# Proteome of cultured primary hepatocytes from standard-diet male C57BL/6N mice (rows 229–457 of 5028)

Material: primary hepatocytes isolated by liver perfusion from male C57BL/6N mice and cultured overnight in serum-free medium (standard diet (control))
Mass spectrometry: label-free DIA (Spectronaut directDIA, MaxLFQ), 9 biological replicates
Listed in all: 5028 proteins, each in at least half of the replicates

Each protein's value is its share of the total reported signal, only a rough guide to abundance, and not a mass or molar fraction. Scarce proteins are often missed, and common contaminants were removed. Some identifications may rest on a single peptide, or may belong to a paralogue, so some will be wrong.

| rank | gene | accession | share (ppm) |
| --- | --- | --- | --- |
| 229 | Arf3/Arf1 | P61205 | 880 |
| 230 | Aco1 | P28271 | 880 |
| 231 | Pabpc1 | P29341 | 870 |
| 232 | Cyp27a1 | Q9DBG1 | 870 |
| 233 | Pbld2 | Q9CXN7 | 870 |
| 234 | Arhgap30 | Q640N3 | 860 |
| 235 | Cox6b1 | P56391 | 860 |
| 236 | Me1 | P06801 | 860 |
| 237 | Mat1a | Q91X83 | 860 |
| 238 | Cltc | Q68FD5 | 850 |
| 239 | Rpl7a | P12970 | 850 |
| 240 | Actc1/Acta1 | P68033 | 850 |
| 241 | Comt | O88587 | 840 |
| 242 | Rpl26 | P61255 | 840 |
| 243 | Cox7c | P17665 | 840 |
| 244 | Atp11c | E9QKK8 | 830 |
| 245 | Rps4x | P62702 | 830 |
| 246 | Acat2 | Q8CAY6 | 820 |
| 247 | Lrrc59 | Q922Q8 | 820 |
| 248 | Myh9 | Q8VDD5 | 820 |
| 249 | Eef1g | Q9D8N0 | 820 |
| 250 | Uqcrc2 | Q9DB77 | 820 |
| 251 | Cyp2e1 | Q05421 | 820 |
| 252 | Ugt2b1 | Q8R084 | 820 |
| 253 | Rpl13a | P19253 | 800 |
| 254 | Ppib | P24369 | 800 |
| 255 | Rps3a | P97351 | 790 |
| 256 | Rpl12 | P35979 | 790 |
| 257 | Suclg1 | Q9WUM5 | 770 |
| 258 | Rpl31 | P62900 | 770 |
| 259 | Akr1c13 | Q8VC28 | 770 |
| 260 | Rps2 | P25444 | 770 |
| 261 | Anxa6 | P14824 | 760 |
| 262 | Rdh16f1 | E9Q9P8 | 760 |
| 263 | Rpl15 | Q9CZM2 | 760 |
| 264 | Vcp | Q01853 | 760 |
| 265 | Ftcd | Q91XD4 | 760 |
| 266 | Hadha | Q8BMS1 | 760 |
| 267 | Snd1 | Q78PY7 | 750 |
| 268 | Tubb2a | Q7TMM9 | 750 |
| 269 | Gsto1 | O09131 | 740 |
| 270 | Adh5 | P28474 | 730 |
| 271 | Acadvl | P50544 | 730 |
| 272 | Pgm1 | Q9D0F9 | 730 |
| 273 | Rps14 | P62264 | 720 |
| 274 | Ndufs3 | Q9DCT2 | 720 |
| 275 | Cyp2d10 | P24456 | 720 |
| 276 | Uqcrb | Q9D855 | 720 |
| 277 | Dld | O08749 | 710 |
| 278 | Aldh8a1 | Q8BH00 | 710 |
| 279 | Rps23 | P62267 | 700 |
| 280 | Lman1 | Q9D0F3 | 700 |
| 281 | Hibadh | Q99L13 | 700 |
| 282 | Rdx | P26043 | 700 |
| 283 | Gclc | P97494 | 690 |
| 284 | Ncl | P09405 | 690 |
| 285 | Cyp2a12 | P56593 | 690 |
| 286 | Inmt | P40936 | 690 |
| 287 | Cox6c | Q9CPQ1 | 690 |
| 288 | Ran | P62827 | 690 |
| 289 | Map3k19 | E9Q3S4 | 690 |
| 290 | Nme2 | Q01768 | 690 |
| 291 | Canx | P35564 | 690 |
| 292 | Vdac2 | Q60930 | 690 |
| 293 | Pgd | Q9DCD0 | 680 |
| 294 | Mat2a | Q3THS6 | 680 |
| 295 | Khk | A0A0J9YU79 | 680 |
| 296 | Ces2e | Q8BK48 | 680 |
| 297 | Kmo | Q91WN4 | 680 |
| 298 | Rps12 | P63323 | 670 |
| 299 | Pabpc2 | Q62029 | 670 |
| 300 | Mal2 | Q8BI08 | 670 |
| 301 | Hnrnpk | B2M1R6 | 670 |
| 302 | Rps6 | P62754 | 670 |
| 303 | Gpt | Q8QZR5 | 670 |
| 304 | Uqcrq | Q9CQ69 | 660 |
| 305 | Ak3 | Q9WTP7 | 660 |
| 306 | Ssr1 | Q9CY50 | 650 |
| 307 | Rpl24 | Q8BP67 | 650 |
| 308 | Blvrb | Q923D2 | 650 |
| 309 | Eef1d | Q80T06 | 650 |
| 310 | Rps15a | P62245 | 650 |
| 311 | Rps13 | P62301 | 650 |
| 312 | Acat3 | Q80X81 | 650 |
| 313 | Reep6 | Q9JM62 | 640 |
| 314 | Adk | P55264 | 640 |
| 315 | Dhrs4 | Q99LB2 | 640 |
| 316 | Gulo | P58710 | 630 |
| 317 | Gdi2 | Q61598 | 630 |
| 318 | Rpl17 | Q9CPR4 | 620 |
| 319 | Anxa8 | O35640 | 620 |
| 320 | Hnrnpa2b1 | O88569 | 620 |
| 321 | Rpl23a | P62751 | 610 |
| 322 | Rpl8 | P62918 | 610 |
| 323 | Ces1 | Q8VCC2 | 610 |
| 324 | Cpt2 | P52825 | 610 |
| 325 | Cstb | Q62426 | 610 |
| 326 | Mthfd1 | Q922D8 | 600 |
| 327 | Pdha1 | P35486 | 600 |
| 328 | Pklr | E9Q509 | 600 |
| 329 | Ivd | Q9JHI5 | 600 |
| 330 | Tufm | Q8BFR5 | 590 |
| 331 | Aldoa | P05064 | 590 |
| 332 | Pah | P16331 | 590 |
| 333 | Pcbp1 | P60335 | 590 |
| 334 | Rpl35 | Q6ZWV7 | 590 |
| 335 | Slc25a20 | Q9Z2Z6 | 590 |
| 336 | Decr2 | Q9WV68 | 590 |
| 337 | Gspt1 | Q8R050 | 590 |
| 338 | Tubb5 | P99024 | 590 |
| 339 | Ndufa10 | Q99LC3 | 590 |
| 340 | Hint2 | Q9D0S9 | 580 |
| 341 | Uroc1 | Q8VC12 | 580 |
| 342 | Agxt | O35423 | 580 |
| 343 | Ces1h | D3Z298 | 580 |
| 344 | Atp5f1e | P56382 | 570 |
| 345 | Rpl18a | P62717 | 570 |
| 346 | Eppk1 | Q8R0W0 | 570 |
| 347 | Rps19 | Q9CZX8 | 570 |
| 348 | Cct8 | P42932 | 570 |
| 349 | Tmem14c | Q9CQN6 | 570 |
| 350 | Cyp2c70 | Q91W64 | 570 |
| 351 | Agxt2 | Q3UEG6 | 570 |
| 352 | Hal | P35492 | 560 |
| 353 | Atp5pd | Q9DCX2 | 560 |
| 354 | Hibch | Q8QZS1 | 560 |
| 355 | Slc25a1 | Q8JZU2 | 560 |
| 356 | Rps27a | P62983 | 560 |
| 357 | Rpn2 | Q9DBG6 | 560 |
| 358 | Acox2 | Q9QXD1 | 560 |
| 359 | Pgrmc1 | O55022 | 550 |
| 360 | Apoe | P08226 | 550 |
| 361 | Prdx2 | Q61171 | 550 |
| 362 | Rpl11 | Q9CXW4 | 550 |
| 363 | Eif4a1 | P60843 | 550 |
| 364 | Cmpk1 | Q9DBP5 | 540 |
| 365 | Stard10 | Q9JMD3 | 540 |
| 366 | Eef1b | O70251 | 540 |
| 367 | Ndufb5 | Q9CQH3 | 540 |
| 368 | Aifm1 | Q9Z0X1 | 540 |
| 369 | Idh2 | P54071 | 530 |
| 370 | Vdac3 | Q60931 | 530 |
| 371 | Slc25a10 | Q9QZD8 | 530 |
| 372 | Slc27a2 | O35488 | 530 |
| 373 | Ywhag | P61982 | 530 |
| 374 | Amacr | O09174 | 530 |
| 375 | Rpl9 | P51410 | 530 |
| 376 | Lonp1 | Q8CGK3 | 520 |
| 377 | Rps28 | P62858 | 520 |
| 378 | Myl12b | Q3THE2 | 520 |
| 379 | Aass | Q99K67 | 520 |
| 380 | Cyp2c29 | Q64458 | 520 |
| 381 | Ganab | Q8BHN3 | 520 |
| 382 | Acsl6 | Q91WC3 | 520 |
| 383 | Mtatp8 | P03930 | 520 |
| 384 | Cryz | P47199 | 520 |
| 385 | Fasn | P19096 | 510 |
| 386 | Ddx5 | Q61656 | 500 |
| 387 | Lcp1 | Q61233 | 500 |
| 388 | Hsd17b13 | Q8VCR2 | 500 |
| 389 | Pdha2 | P35487 | 490 |
| 390 | Ndufa8 | Q9DCJ5 | 490 |
| 391 | Fmo5 | P97872 | 490 |
| 392 | Ugt1a6b | K9J7B2 | 480 |
| 393 | Por | P37040 | 480 |
| 394 | Dars1 | Q922B2 | 480 |
| 395 | Hacl1 | Q9QXE0 | 480 |
| 396 | Anxa2 | P07356 | 480 |
| 397 | Baat | Q91X34 | 480 |
| 398 | Cox5b | P19536 | 480 |
| 399 | Pkm | P52480 | 480 |
| 400 | Arpc4 | P59999 | 480 |
| 401 | Hpx | Q91X72 | 480 |
| 402 | Dhdh | Q9DBB8 | 480 |
| 403 | Hbb-b1 | P02088 | 480 |
| 404 | Pccb | Q99MN9 | 480 |
| 405 | Hspb1 | P14602 | 480 |
| 406 | Atp1a1 | Q8VDN2 | 480 |
| 407 | Fau | P62862 | 470 |
| 408 | Cct3 | P80318 | 470 |
| 409 | Ogdh | Q60597 | 470 |
| 410 | Gpi | P06745 | 470 |
| 411 | Rps24 | P62849 | 460 |
| 412 | Gstk1 | Q9DCM2 | 460 |
| 413 | Cyp2b10 | Q9WUD0 | 460 |
| 414 | Isoc2a | P85094 | 460 |
| 415 | Sec14l2 | Q99J08 | 460 |
| 416 | Psma7 | Q9Z2U0 | 460 |
| 417 | Rab7a | P51150 | 460 |
| 418 | Mtch2 | Q791V5 | 460 |
| 419 | Spr | Q91XH5 | 450 |
| 420 | Slc27a5 | Q4LDG0 | 450 |
| 421 | Sar1a | Q99JZ4 | 450 |
| 422 | Ndufb10 | Q9DCS9 | 450 |
| 423 | Psmd8 | Q9CX56 | 450 |
| 424 | Cbr1 | P48758 | 450 |
| 425 | Taldo1 | Q93092 | 450 |
| 426 | Rpl38 | Q9JJI8 | 440 |
| 427 | Gbe1 | Q9D6Y9 | 440 |
| 428 | Atp5mk | Q78IK2 | 440 |
| 429 | Nnt | Q61941 | 440 |
| 430 | Tpp1 | O89023 | 440 |
| 431 | Ndrg2 | Q9QYG0 | 440 |
| 432 | Rps20 | P60867 | 430 |
| 433 | Abat | P61922 | 430 |
| 434 | Stt3a | P46978 | 430 |
| 435 | Acot13 | Q9CQR4 | 430 |
| 436 | Mif | P34884 | 430 |
| 437 | Psma1 | Q9R1P4 | 420 |
| 438 | Pa2g4 | P50580 | 420 |
| 439 | Dpys | Q9EQF5 | 420 |
| 440 | H6pd | Q8CFX1 | 420 |
| 441 | Sucla2 | Q9Z2I9 | 420 |
| 442 | Psma4 | Q9R1P0 | 420 |
| 443 | Galm | Q8K157 | 420 |
| 444 | Qprt | Q91X91 | 420 |
| 445 | Pon1 | P52430 | 420 |
| 446 | Ndufa7 | Q9Z1P6 | 410 |
| 447 | Mtarc2 | Q922Q1 | 410 |
| 448 | Eif6 | O55135 | 410 |
| 449 | Aldh1a7 | O35945 | 410 |
| 450 | Upp2 | A0A2R8VHC9 | 410 |
| 451 | Akr1c19 | G3X9Y6 | 410 |
| 452 | Rnh1 | Q91VI7 | 400 |
| 453 | Pdia4 | P08003 | 400 |
| 454 | Rpl10a | A0A3B2WBL1 | 400 |
| 455 | Tmem205 | Q91XE8 | 400 |
| 456 | Pnp | P23492 | 400 |
| 457 | Ube2n | P61089 | 400 |